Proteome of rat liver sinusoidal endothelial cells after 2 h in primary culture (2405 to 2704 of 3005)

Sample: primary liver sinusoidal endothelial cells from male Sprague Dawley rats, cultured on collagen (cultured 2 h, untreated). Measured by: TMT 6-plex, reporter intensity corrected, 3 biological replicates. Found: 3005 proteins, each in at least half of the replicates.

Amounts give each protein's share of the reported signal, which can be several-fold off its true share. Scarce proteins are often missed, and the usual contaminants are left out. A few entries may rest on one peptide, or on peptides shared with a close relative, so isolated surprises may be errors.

Plcb3 (1-phosphatidylinositol 4,5-bisphosphate phosphodiesterase beta-3) [Q99JE6]: 20 ppm; Polr2a (DNA-directed RNA polymerase subunit) [D4A5A6]: 20 ppm, found in 2 of 3; Sf3b6 (Splicing factor 3B, subunit 6) [M0R835]: 20 ppm, found in 2 of 3; Arhgap31 (Cdc42 GTPase-activating protein (Predicted)) [D4A987]: 20 ppm, found in 2 of 3; Stim1 (Stromal interaction molecule 1) [P84903]: 20 ppm, found in 2 of 3; Srsf11 (Serine and arginine-rich-splicing factor 11) [A0A0G2QC38]: 20 ppm, found in 2 of 3; Mpi (Mannose-6-phosphate isomerase) [Q68FX1]: 20 ppm; Tmx4 (Thioredoxin domain containing 13) [G3V912]: 20 ppm.
Echdc1 (Ethylmalonyl-CoA decarboxylase) [Q6AYG5]: 20 ppm; Adprhl2 (ADP-ribosylhydrolase like 2 (Predicted)) [B0K017]: 20 ppm, found in 2 of 3; Ppp2r5e (Serine/threonine-protein phosphatase 2A 56 kDa regulatory subunit) [A0A0G2JTA1]: 20 ppm, found in 2 of 3; Tradd (TNFRSF1A-associated via death domain) [D3ZZC5]: 20 ppm; Hibch (3-hydroxyisobutyryl-CoA hydrolase, mitochondrial) [Q5XIE6]: 20 ppm, found in 2 of 3; Abi3 (ABI family, member 3) [Q6AYC6]: 20 ppm, found in 2 of 3; RGD1311345 (Similar to CG9752-PA) [F7FM32]: 20 ppm; GLTP (Glycolipid transfer protein) [B0BNM9]: 20 ppm, found in 2 of 3.
Mpv17 (Mitochondrial inner membrane protein Mpv17) [Q5BK62]: 20 ppm; Sun2 (Sad1 and UNC84 domain-containing 2) [D3ZTT7]: 20 ppm; Nedd4l (Neural precursor cell-expressed, developmentally down-regulated 4-like, E3 ubiquitin protein ligase) [F1LRN8]: 19 ppm; Ubr2 (Ubiquitin protein ligase E3 component n-recognin 2) [A0A0G2K1U4]: 19 ppm, found in 2 of 3; Nkiras2 (NFKB inhibitor-interacting Ras-like 2) [B4F776]: 19 ppm; Csnk2a2 (Casein kinase 2 alpha 2) [B4F7A9]: 19 ppm, found in 2 of 3; Slc17a5 (Sialin) [Q5Q0U0]: 19 ppm; Nck1 (NCK adaptor protein 1) [A0A0G2JUA7]: 19 ppm, found in 2 of 3.
Jagn1 (Protein jagunal homolog 1) [Q4KM64]: 19 ppm; Sqstm1 (Sequestosome-1) [O08623]: 19 ppm, found in 2 of 3; Bgn (Biglycan) [P47853]: 19 ppm, found in 2 of 3; Cd93 (Complement component C1q receptor) [Q9ET61]: 19 ppm; LOC102553099 (N-alpha-acetyltransferase 50-like) [D4A5Y6]: 19 ppm; Hook3 [Q7TQ77]: 19 ppm; Cib1 (Calcium and integrin-binding protein 1) [Q9R010]: 19 ppm; Ei24 (Etoposide-induced protein 2.4 homolog) [Q4KM77]: 19 ppm.
Stx8 (Syntaxin-8) [Q9Z2Q7]: 19 ppm; Gar1 (H/ACA ribonucleoprotein complex subunit 1) [Q6AYA1]: 19 ppm, found in 2 of 3; Hsbp1 (Heat shock factor-binding protein 1) [Q8K3X8]: 19 ppm, found in 2 of 3; Tmem205 (RGD1563250 (Predicted), isoform CRA_a) [D3ZJZ0]: 19 ppm; Gnai1 (Guanine nucleotide-binding protein G(i) subunit alpha-1) [P10824]: 19 ppm, found in 2 of 3; Bckdhb (2-oxoisovalerate dehydrogenase subunit beta, mitochondrial) [P35738]: 19 ppm, found in 2 of 3; Gnl1 (Guanine nucleotide-binding protein-like 1) [Q6MG06]: 19 ppm, found in 2 of 3; Mapk14 (Mitogen-activated protein kinase 14) [P70618]: 19 ppm.
Ddx39a (ATP-dependent RNA helicase DDX39A) [Q5U216]: 19 ppm; Supt5h (Transcription elongation factor SPT5) [E9PTB2]: 19 ppm; Ano6 (Anoctamin) [F1M5Z5]: 19 ppm; Rmdn1 (Regulator of microtubule dynamics protein 1) [Q4G069]: 19 ppm; Art4 (NAD(P)(+)--arginine ADP-ribosyltransferase) [F1MA10]: 19 ppm, found in 2 of 3; Clptm1 (CLPTM1, transmembrane protein) [B2RYF6]: 19 ppm; Irf2bpl (Probable E3 ubiquitin-protein ligase IRF2BPL) [Q5EIC4]: 19 ppm, found in 2 of 3; Unc93b1 (Unc-93 homolog B1, TLR-signaling regulator) [A0A0G2JW71]: 19 ppm.
Mat2b (Methionine adenosyltransferase 2 subunit beta) [Q5U2R0]: 19 ppm, found in 2 of 3; Pdxdc1 (Pyridoxal-dependent decarboxylase domain-containing 1) [G3V6B0]: 19 ppm; Spr (Sepiapterin reductase) [P18297]: 19 ppm, found in 2 of 3; Nrdc (Nardilysin) [P47245]: 19 ppm; Rims2 (Regulating synaptic membrane exocytosis protein 2) [Q9JIS1]: 18 ppm, found in 2 of 3; Osbpl9 (Oxysterol-binding protein) [F1LRE5]: 18 ppm; Plaur (Urokinase plasminogen activator surface receptor) [P49616]: 18 ppm; Ackr3 (Atypical chemokine receptor 3) [O89039]: 18 ppm.
Chp1 (Calcineurin B homologous protein 1) [P61023]: 18 ppm, found in 2 of 3; Slc27a2 (Long-chain fatty acid transport protein 2) [P97524]: 18 ppm; B3glct (Beta 3-glucosyltransferase) [A0A0G2JUT7]: 18 ppm; Bcas2 (BCAS2, pre-mRNA-processing factor) [B5DFM8]: 18 ppm; Nploc4 (Nuclear protein localization protein 4 homolog) [Q9ES54]: 18 ppm, found in 2 of 3; Tapbpl (TAP binding protein-like (Predicted)) [D4A6L1]: 18 ppm, found in 2 of 3; Cherp (Calcium homeostasis endoplasmic reticulum protein) [D3ZAX5]: 18 ppm, found in 2 of 3; Shmt1 (Serine hydroxymethyltransferase) [Q6TXG7]: 18 ppm.
Bag1 (BAG family molecular chaperone regulator 1) [B0K019]: 18 ppm; Cmtm6 (CKLF-like MARVEL transmembrane domain-containing 6) [Q7TNZ9]: 18 ppm, found in 2 of 3; Itch (E3 ubiquitin-protein ligase) [A0A0G2K9T1]: 18 ppm; Abat (4-aminobutyrate aminotransferase, mitochondrial) [P50554]: 18 ppm; Preb (Guanine nucleotide-exchange factor SEC12) [Q9WTV0]: 18 ppm, found in 2 of 3; Lsm3 (LSM3 homolog, U6 small nuclear RNA and mRNA degradation-associated) [D4A7U6]: 18 ppm, found in 2 of 3; Gosr2 (Golgi SNAP receptor complex member 2) [O35165]: 18 ppm; Mt-co1 (Cytochrome c oxidase subunit 1) [P05503]: 18 ppm, found in 2 of 3.
Spcs1 (Signal peptidase complex subunit 1) [D3ZFK5]: 18 ppm, found in 2 of 3; Usp4 (Ubiquitin carboxyl-terminal hydrolase 4) [B2GUZ1]: 18 ppm, found in 2 of 3; Sppl2a (Signal peptide peptidase-like 2A) [A0A0G2JYA3]: 18 ppm, found in 2 of 3; Eno2 (Gamma-enolase) [P07323]: 18 ppm; Hdac2 (Histone deacetylase) [F7ENH8]: 18 ppm, found in 2 of 3; Mien1 (Migration and invasion enhancer 1) [D3ZSU7]: 17 ppm, found in 2 of 3; Hid1 (HID1 domain-containing) [D4A0C3]: 17 ppm, found in 2 of 3; Nipsnap3b (Nipsnap homolog 3A (C. elegans)) [Q5M949]: 17 ppm, found in 2 of 3.
Tgfb1i1 (Transforming growth factor beta-1-induced transcript 1 protein) [Q99PD6]: 17 ppm; Ralgapb (Ral GTPase-activating protein subunit beta) [P86410]: 17 ppm; Pym1 (PYM homolog 1, exon junction complex-associated factor) [D3ZGY1]: 17 ppm; Bcap29 (B-cell receptor-associated protein 29) [Q5XIU4]: 17 ppm; Oas1a (2'-5'-oligoadenylate synthase 1A) [Q05961]: 17 ppm; Akap8 (A-kinase anchor protein 8) [Q63014]: 17 ppm; Serpina3n (Serine protease inhibitor A3N) [P09006]: 17 ppm, found in 2 of 3; Emc4 (ER membrane protein complex subunit 4) [D4A0W1]: 17 ppm, found in 2 of 3.
Ptpn6 (Tyrosine-protein phosphatase non-receptor type 6) [P81718]: 17 ppm, found in 2 of 3; Cyp2d10/Cyp2d1 (Cytochrome P450 2D10) [P12939]: 17 ppm; Prrc2a (Protein PRRC2A) [Q6MG48]: 17 ppm; Emilin1 (Elastin microfibril interfacer 1) [D3Z9E1]: 17 ppm, found in 2 of 3; Dnajb6 (DnaJ homolog subfamily B member 6) [Q6AYU3]: 17 ppm, found in 2 of 3; Synj2bp (Synaptojanin-2-binding protein) [Q9WVJ4]: 17 ppm; Apaf1 (Apoptotic protease-activating factor 1) [Q9EPV5]: 17 ppm; Sft2d1 (Vesicle transport protein SFT2A) [Q5U3Y5]: 17 ppm.
Nek9 (NIMA-related kinase 9) [A0A0G2K8N9]: 17 ppm; U2surp (U2 snRNP-associated SURP domain-containing) [D4A4B4]: 17 ppm, found in 2 of 3; RGD1306148 (Similar to KIAA0368) [F1M446]: 17 ppm; Polr2d (Polymerase (RNA) II (DNA directed) polypeptide D (Predicted)) [D4A259]: 17 ppm, found in 2 of 3; RGD1564804 (Similar to chromosome 1 open reading frame 50) [D4A7G9]: 17 ppm; Ly6e (Lymphocyte antigen 6 family member E) [A0A096MJK7]: 17 ppm; LOC103690164 (5-phosphohydroxy-L-lysine phospho-lyase) [A0A0G2KB65]: 16 ppm, found in 2 of 3; Smpdl3a (Cyclic GMP-AMP phosphodiesterase SMPDL3A) [Q641Z7]: 16 ppm.
Mtap (S-methyl-5'-thioadenosine phosphorylase) [A0A0G2K583]: 16 ppm; Map7d1 (MAP7 domain-containing 1) [D4A644]: 16 ppm; Prrc2b (Proline-rich coiled-coil 2B) [D3ZY45]: 16 ppm; Tmem176b (Transmembrane protein 176B) [Q925D4]: 16 ppm, found in 2 of 3; Zc3h15 (Zinc finger CCCH domain-containing protein 15) [Q6U6G5]: 16 ppm, found in 2 of 3; Mxra7 (Matrix-remodeling-associated 7) [F1M1U0]: 16 ppm; Arfgef2/Arfgef1 (Brefeldin A-inhibited guanine nucleotide-exchange protein 2) [Q7TSU1]: 16 ppm; Mccc2 (Methylcrotonoyl-CoA carboxylase beta chain, mitochondrial) [Q5XIT9]: 16 ppm.
Rbks (Ribokinase) [D3ZVU4]: 16 ppm; Inpp5d (Phosphatidylinositol 3,4,5-trisphosphate 5-phosphatase 1) [P97573]: 16 ppm; Fam114a1 (Family with sequence similarity 114, member A1) [D4A777]: 16 ppm; Trim5 (Tripartite motif-containing 30C) [Q6AYT1]: 16 ppm; Plrg1 (Pleiotropic regulator 1) [Q9WUC8]: 16 ppm; Ifi35 (Interferon-induced protein 35) [Q5M849]: 16 ppm; Nup133 (Nucleoporin 133) [D3Z8B2]: 16 ppm; Cd14 (Monocyte differentiation antigen CD14) [Q63691]: 16 ppm.
Rabep2 (Rab GTPase-binding effector protein 2) [Q62835]: 16 ppm, found in 2 of 3; Pir (Pirin) [Q5M827]: 16 ppm, found in 2 of 3; Ap1s1 (AP complex subunit sigma) [B5DFI3]: 16 ppm; Efnb1 (Ephrin-B1) [P52796]: 16 ppm, found in 2 of 3; Sec16a (Protein transport protein sec16) [D3ZN76]: 16 ppm, found in 2 of 3; Nudt9 (ADP-ribose pyrophosphatase, mitochondrial) [Q5XIG0]: 16 ppm, found in 2 of 3; Mafg (Transcription factor MafG) [Q76MX4]: 16 ppm, found in 2 of 3; Lsm5 (LSM5 homolog, U6 small nuclear RNA and mRNA degradation-associated) [D3ZBJ0]: 16 ppm, found in 2 of 3.
Dhrs1 (Dehydrogenase/reductase (SDR family) member 1) [Q6AXY8]: 16 ppm, found in 2 of 3; Tmem201 (Transmembrane protein 201) [D3ZBW3]: 15 ppm, found in 2 of 3; Cyp2c70 (Cytochrome P450 2C70) [P19225]: 15 ppm; Ndufb8 (NADH dehydrogenase [ubiquinone] 1 beta subcomplex subunit 8, mitochondrial) [B2RYS8]: 15 ppm; Ppp6r1 (Protein phosphatase 6, regulatory subunit 1) [D3ZG37]: 15 ppm, found in 2 of 3; Tor1aip2 (Torsin-1A-interacting protein 2) [Q6P752]: 15 ppm; Pip4p2 (Type 2 phosphatidylinositol 4,5-bisphosphate 4-phosphatase) [Q4V888]: 15 ppm; Acyp1 (Acylphosphatase) [D4A6X4]: 15 ppm, found in 2 of 3.
Rbck1 (RanBP-type and C3HC4-type zinc finger-containing protein 1) [Q62921]: 15 ppm, found in 2 of 3; Drap1 (Dr1-associated corepressor) [A0JPP1]: 15 ppm; Ctdp1 (CTD phosphatase subunit 1) [A0A0G2K0J7]: 15 ppm, found in 2 of 3; Cyp4f1 (Cytochrome P450 4F1) [P33274]: 15 ppm; Bco1 (Beta,beta-carotene 15,15'-dioxygenase) [Q91XT5]: 15 ppm, found in 2 of 3; Cox6a1 (Cytochrome c oxidase subunit 6A1, mitochondrial) [P10818]: 15 ppm; Tbc1d4 (TBC1 domain family, member 4) [D3Z881]: 15 ppm; Sart3 (Squamous cell carcinoma antigen recognized by T-cells 3) [D3ZAS8]: 15 ppm, found in 2 of 3.
Ncoa5 (Nuclear receptor coactivator 5) [D3ZEI6]: 15 ppm, found in 2 of 3; Kpna3 (Importin subunit alpha) [Q56R18]: 15 ppm; Abcb11 (Bile salt export pump) [O70127]: 15 ppm, found in 2 of 3; Clcn5/Clcn4/Clcn3 (H(+)/Cl(-) exchange transporter 5) [P51796]: 15 ppm, found in 2 of 3; Vps16 (VPS16 CORVET/HOPS core subunit) [Q642A9]: 15 ppm; Aip (AH receptor-interacting protein) [Q5FWY5]: 15 ppm, found in 2 of 3; Tspan9 (Tetraspanin) [D4AAV9]: 15 ppm; Sec24a (SEC24 homolog A, COPII coat complex component) [D3ZZA8]: 15 ppm.
Tnpo2 (Transportin 2) [D3ZER6]: 15 ppm; Emc2 (ER membrane protein complex subunit 2) [B0BNG0]: 15 ppm; Ankrd44 (Ankyrin repeat domain 44) [F1LZH9]: 15 ppm, found in 2 of 3; Nup35 (Nucleoporin NUP35) [Q68FY1]: 15 ppm, found in 2 of 3; Cbr3 (Carbonyl reductase [NADPH] 3) [B2GV72]: 15 ppm; Stx5 (Syntaxin-5) [Q08851]: 15 ppm; Gfpt1 (Glutamine--fructose-6-phosphate aminotransferase [isomerizing] 1) [P82808]: 15 ppm; Nup155 (Nuclear pore complex protein Nup155) [P37199]: 14 ppm, found in 2 of 3.
Vnn1 (Vanin 1) [Q4KLZ0]: 14 ppm; Ppp1r14a (Protein phosphatase 1 regulatory subunit 14A) [Q99MC0]: 14 ppm, found in 2 of 3; Aldh5a1 (Succinate-semialdehyde dehydrogenase, mitochondrial) [P51650]: 14 ppm; Itsn2 (Intersectin 2) [M0R7A6]: 14 ppm; Ttgn1 (Trans-Golgi network integral membrane protein TGN38) [P19814]: 14 ppm; Cd180 (CD180 antigen (Predicted), isoform CRA_a) [D3ZIP2]: 14 ppm; Fam49a (Family with sequence similarity 49, member A) [B0BN65]: 14 ppm; Camk2g (Calcium/calmodulin-dependent protein kinase type II subunit gamma) [P11730]: 14 ppm, found in 2 of 3.
Tmem33 (Transmembrane protein 33) [Q9Z142]: 14 ppm; Ipo4 (Importin 4) [D4A2D7]: 14 ppm; Csnk1d (Casein kinase I isoform delta) [Q06486]: 14 ppm; Mest (Mesoderm-specific transcript homolog protein) [Q6P5P5]: 14 ppm; Aldh1l1 (Cytosolic 10-formyltetrahydrofolate dehydrogenase) [P28037]: 14 ppm, found in 2 of 3; Pbdc1 (Polysaccharide biosynthesis domain-containing 1) [G3V6C3]: 14 ppm, found in 2 of 3; Nisch (Nischarin) [Q4G017]: 14 ppm; Akr1c13 (Aldo-keto reductase family 1, member C13) [D3ZPY8]: 14 ppm, found in 2 of 3.
Slc37a2 (Solute carrier family 37 member 2) [A0A0G2K6J4]: 14 ppm, found in 2 of 3; Arf2 (ADP-ribosylation factor 2) [P84082]: 14 ppm; Rab3gap2 (Rab3 GTPase-activating protein non-catalytic subunit) [Q5U1Z0]: 14 ppm; Dpy19l1 (Protein C-mannosyl-transferase DPY19L1) [D4AD75]: 14 ppm; Cops7a (COP9 (Constitutive photomorphogenic) homolog, subunit 7a (Arabidopsis thaliana) (Predicted)) [G3V8Z9]: 14 ppm; Dnajc9 (DnaJ (Hsp40) homolog, subfamily C, member 9 (Predicted)) [A8QIC3]: 14 ppm, found in 2 of 3; Hspa13 (Heat shock 70 kDa protein 13) [O35162]: 14 ppm; Rpa1 (Replication protein A1) [A0A0G2KAT3]: 14 ppm.
Otud6b (OTU domain-containing 6B) [D3ZGY2]: 13 ppm, found in 2 of 3; Nfya (Nuclear transcription factor Y subunit alpha) [P18576]: 13 ppm; Zc3h18 (Zinc finger CCCH domain-containing protein 18) [Q6TQE1]: 13 ppm, found in 2 of 3; Derl1 (Derlin) [F7FNS3]: 13 ppm; Cd36 (Platelet glycoprotein 4) [Q07969]: 13 ppm; Ndufa11 (NADH dehydrogenase [ubiquinone] 1 alpha subcomplex subunit 11) [Q80W89]: 13 ppm; Dapk2 (Death-associated protein kinase 2) [A0A0G2JX07]: 13 ppm, found in 2 of 3; Sirt2 (NAD-dependent protein deacetylase sirtuin-2) [Q5RJQ4]: 13 ppm.
Unc45a (Protein unc-45 homolog A) [Q32PZ3]: 13 ppm, found in 2 of 3; Dhrs4 (Dehydrogenase/reductase SDR family member 4) [Q8VID1]: 13 ppm, found in 2 of 3; Cd40 (CD40 molecule) [Q4QQW2]: 13 ppm, found in 2 of 3; Ano10 (Anoctamin) [D3ZF54]: 13 ppm; Plekhg1 (Pleckstrin homology and RhoGEF domain-containing G1) [D4AE81]: 13 ppm; Faf2 (FAS-associated factor 2) [Q5BK32]: 13 ppm, found in 2 of 3; Appl2 (DCC-interacting protein 13-beta) [B4F779]: 13 ppm, found in 2 of 3; P81827 (Urinary protein 1): 13 ppm, found in 2 of 3.
Pck2 (Phosphoenolpyruvate carboxykinase 2 (mitochondrial)) [F1LQJ7]: 13 ppm; Supt6h (Transcription elongation factor spt6) [A0A0G2K0J0]: 13 ppm, found in 2 of 3; Mt-nd1 (NADH-ubiquinone oxidoreductase chain 1) [P03889]: 13 ppm; Nhlrc2 (NHL repeat containing 2 (Predicted)) [D3ZLM5]: 13 ppm, found in 2 of 3; Chmp2a (Charged multivesicular body protein 2A) [B2RZB5]: 13 ppm, found in 2 of 3; Efr3a (EFR3 homolog A) [D4ADS9]: 13 ppm; Atg12 (Ubiquitin-like protein ATG12) [Q2TBJ5]: 13 ppm, found in 2 of 3; Rnpep (Aminopeptidase B) [O09175]: 13 ppm.
Tinagl1 (Tubulointerstitial nephritis antigen-like) [Q9EQT5]: 13 ppm, found in 2 of 3; LOC100912599 (NADH dehydrogenase [ubiquinone] iron-sulfur protein 6, mitochondrial) [D3ZCZ9]: 13 ppm, found in 2 of 3; P20762 (Ig gamma-2C chain C region): 13 ppm, found in 2 of 3; Sltm (RCG56631, isoform CRA_d) [A0A0G2K904]: 13 ppm, found in 2 of 3; Exoc6b (Exocyst complex component) [A0A0G2JYR1]: 12 ppm; Rab34 (Ras-related protein Rab-34) [Q5U1Y1]: 12 ppm; Galc (Galactosylceramidase) [G3V6H1]: 12 ppm; Nat1 (Arylamine N-acetyltransferase 1) [P50297]: 12 ppm, found in 2 of 3.
Plxnd1 (Plexin D1) [D4AA77]: 12 ppm; Casp8 (Caspase-8) [Q9JHX4]: 12 ppm; Mospd2 (Motile sperm domain-containing 2) [D4A4X7]: 12 ppm; Slc11a1 (Natural resistance-associated macrophage protein 1) [P70553]: 12 ppm; LOC100912604 (Spermidine synthase) [Q99MI5]: 12 ppm, found in 2 of 3; Gpc4 (Glypican 4) [Q642B0]: 12 ppm; Usp47 (Ubiquitin-specific peptidase 47) [F1MAA1]: 12 ppm, found in 2 of 3; Dhx58 (DEXH-box helicase 58) [D3ZD46]: 12 ppm, found in 2 of 3.
Yy1 (Transcription factor YY1) [Q8CHJ4]: 12 ppm, found in 2 of 3; Akt1 (RAC-alpha serine/threonine-protein kinase) [P47196]: 12 ppm, found in 2 of 3; Trappc12 (Trafficking protein particle complex 12) [D3ZE49]: 12 ppm; Ccs (Copper chaperone for superoxide dismutase) [Q9JK72]: 12 ppm; Lrch3 (Leucine-rich repeats and calponin homology domain-containing 3) [D3ZWD1]: 12 ppm; Spryd7 (SPRY domain-containing protein 7) [Q5M7T2]: 12 ppm; Xxylt1 (Xyloside xylosyltransferase 1) [D4ADL7]: 12 ppm, found in 2 of 3; Rbm22 (Pre-mRNA-splicing factor RBM22) [Q4V7D7]: 12 ppm.
Ogt (UDP-N-acetylglucosamine--peptide N-acetylglucosaminyltransferase 110 kDa subunit) [P56558]: 12 ppm, found in 2 of 3; Nudt3 (Diphosphoinositol polyphosphate phosphohydrolase 1) [Q566C7]: 12 ppm, found in 2 of 3; Gripap1 (GRIP1-associated protein 1) [Q9JHZ4]: 12 ppm; Osbpl8 (Oxysterol-binding protein) [A0A0G2JXN8]: 12 ppm, found in 2 of 3; Rbm10 (RNA-binding protein 10) [P70501]: 12 ppm, found in 2 of 3; Sdcbp (Syntenin-1) [Q9JI92]: 12 ppm; Engase (Endo-beta-N-acetylglucosaminidase) [D4AE03]: 12 ppm; Vps18 (VPS18 CORVET/HOPS core subunit) [B5DFJ4]: 12 ppm.
Cops9 (COP9 signalosome subunit 9) [B5DFN0]: 12 ppm; Zfp512 (Zinc finger protein 512) [D3ZIF0]: 12 ppm; Plgrkt (Plasminogen receptor (KT)) [D4ACN8]: 12 ppm; Fam114a2 (Family with sequence similarity 114, member A2) [D3ZC89]: 12 ppm, found in 2 of 3; Sptlc1 (Serine palmitoyltransferase 1) [D4A2H2]: 12 ppm; Pxmp2 (Peroxisomal membrane protein 2) [Q07066]: 12 ppm, found in 2 of 3; Cnot3 (CCR4-NOT transcription complex, subunit 3) [D3ZUV9]: 11 ppm; Slc1a5 (Neutral amino acid transporter B(0)) [D3ZJ25]: 11 ppm, found in 2 of 3.
Folh1 (Glutamate carboxypeptidase 2) [P70627]: 11 ppm; Mospd1 (Motile sperm domain-containing protein 1) [Q5RJS6]: 11 ppm, found in 2 of 3; Prkcb/Prkca (Protein kinase C beta type) [P68403]: 11 ppm, found in 2 of 3; Paf1 (RNA polymerase II-associated factor 1 homolog) [Q4V886]: 11 ppm, found in 2 of 3; Stk25 (Serine/threonine kinase 25) [Q6V9V9]: 11 ppm, found in 2 of 3; Uba3 (NEDD8-activating enzyme E1 catalytic subunit) [Q99MI7]: 11 ppm; Nudcd2 (NudC domain-containing protein 2) [Q5M823]: 11 ppm, found in 2 of 3; Necap1 (Adaptin ear-binding coat-associated protein 1) [P69682]: 11 ppm.
Dpf2 (D4, zinc and double PHD fingers family 2 (Predicted)) [G3V8U3]: 11 ppm; Cnot9 (CCR4-NOT transcription complex subunit 9) [Q5PQL2]: 11 ppm, found in 2 of 3; Srxn1 (Sulfiredoxin-1) [Q7TP44]: 11 ppm, found in 2 of 3; Nxf1 (Nuclear RNA export factor 1) [O88984]: 11 ppm; Yipf5 (Protein YIPF5) [Q5XID0]: 11 ppm; Ndufb7 (NADH dehydrogenase (Ubiquinone) 1 beta subcomplex, 7 (Predicted)) [D3ZLT1]: 11 ppm, found in 2 of 3; Jcad (RCG45278, isoform CRA_a) [F1M6T3]: 11 ppm; Mettl27 (RCG21708, isoform CRA_a) [D4AED6]: 11 ppm.
Ubqln4 (Ubiquilin 4) [D4A3P1]: 11 ppm; Usp10 (Ubiquitin carboxyl-terminal hydrolase 10) [Q3KR59]: 11 ppm, found in 2 of 3; Kcmf1 (Potassium channel modulatory factor 1) [A0A0G2JX46]: 11 ppm; Nenf (Neudesin) [Q6IUR5]: 11 ppm; C4 (Complement C4) [P08649]: 11 ppm, found in 2 of 3; Usp46 (Ubiquitin carboxyl-terminal hydrolase 46) [F1M625]: 11 ppm; Pik3ap1 (Phosphoinositide-3-kinase adaptor protein 1) [F1LXQ8]: 11 ppm; Rbm4b (RNA-binding protein 4B) [Q64LC9]: 11 ppm, found in 2 of 3.
Ptprb (Protein tyrosine phosphatase, receptor type, B) [D3ZTG5]: 11 ppm; Naxd (ATP-dependent (S)-NAD(P)H-hydrate dehydratase) [D4AAT7]: 11 ppm; Vps11 (VPS11 CORVET/HOPS core subunit) [D3ZTB4]: 10 ppm; Prpf4 (PRP4 pre-mRNA processing factor 4 homolog (Yeast)) [D4A7J8]: 10 ppm, found in 2 of 3; Eif2b2 (Translation initiation factor eIF2B subunit beta) [Q62818]: 10 ppm; Dst (Dystonin) [D3ZC56]: 10 ppm, found in 2 of 3; Pspc1 (Paraspeckle component 1) [Q4KLH4]: 10 ppm; Synpo (Synaptopodin) [Q9Z327]: 10 ppm.
Tubb3 (Tubulin beta-3 chain) [Q4QRB4]: 10 ppm, found in 2 of 3; Tmem88 (Transmembrane protein 88) [G3V7A2]: 10 ppm; Fam3c (Protein FAM3C) [Q810F4]: 10 ppm, found in 2 of 3; Rcn3 (Reticulocalbin-3) [I6L9G5]: 10 ppm, found in 2 of 3; Tbc1d13 (TBC1 domain family, member 13) [D4AEG7]: 10 ppm, found in 2 of 3; Abcc1 (Multidrug resistance-associated protein 1) [Q8CG09]: 10 ppm, found in 2 of 3; Stn1 (CST complex subunit STN1) [Q6AYD2]: 10 ppm, found in 2 of 3; Tom1 (Target of myb1 homolog (Chicken)) [Q5XI21]: 10 ppm.
Ptprc (Receptor-type tyrosine-protein phosphatase C) [P04157]: 10 ppm; Lancl2 (LanC lantibiotic synthetase component C-like 2 (Bacterial)) [Q68FQ9]: 10 ppm, found in 2 of 3; Ormdl3 (ORM1-like protein 3) [Q6QI25]: 9.9 ppm, found in 2 of 3; Heatr5a (HEAT repeat-containing 5A) [F1LSK5]: 9.9 ppm; Slc12a9 (Solute carrier family 12 member 9) [Q66HR0]: 9.9 ppm; Dnaja3 (DnaJ heat shock protein family (Hsp40) member A3) [G3V6I5]: 9.8 ppm; Dhfr (Dihydrofolate reductase) [Q920D2]: 9.8 ppm; Tbcd (Tubulin folding cofactor D) [F1M1D5]: 9.8 ppm.
Fkbp10 (Peptidylprolyl isomerase) [Q5U2V1]: 9.8 ppm; Abhd17b (Alpha/beta hydrolase domain-containing protein 17B) [Q6AY17]: 9.8 ppm, found in 2 of 3; Stx4 (Syntaxin-4) [Q08850]: 9.7 ppm; LOC100911365 (Parkinson disease 7 domain containing 1 (Predicted), isoform CRA_a) [D3ZVI9]: 9.7 ppm.